Pseudomonas aeruginosa Peptide deformylase (def) [Q9I7A8]

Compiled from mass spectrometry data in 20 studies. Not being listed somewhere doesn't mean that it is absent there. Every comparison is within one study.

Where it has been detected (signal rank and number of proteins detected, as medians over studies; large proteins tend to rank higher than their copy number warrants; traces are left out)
- cultured cells  rank 640 of 2800 (15 studies, middle half 550 to 840)
- cultured cells (Pseudomonas aeruginosa with Pseudomonas phage phiKZ)  rank 700 of 3000 (2 studies, 520 to 880)
- intracellular in epithelial cells (Pseudomonas aeruginosa with Homo sapiens)  rank 1500 of 4200 (1 study)
- pellicle biofilm  rank 1200 of 1800 (1 study)
- cultured cells (Pseudomonas aeruginosa with Pseudomonas phage WCHPA-P1)  rank 1800 of 3400 (1 study)

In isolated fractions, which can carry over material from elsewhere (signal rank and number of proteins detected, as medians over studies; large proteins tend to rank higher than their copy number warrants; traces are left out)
- cultured cells, soluble fraction  rank 240 of 2200 (1 study)
- cultured cells, extracellular vesicles  rank 450 of 1800 (1 study)
- cultured cells, membranes  rank 850 of 3600 (1 study)

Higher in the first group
- Pseudomonas aeruginosa cultured in LB medium to early stationary phase | oxaborole-resistant mutant 11 vs wild type | 1.7× (n=4)

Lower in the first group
- Pseudomonas aeruginosa UCBPP-PA14 cells in MOPS minimal medium | nutrient-replete growth vs 48 h nitrogen starvation | 1.8× (n=4)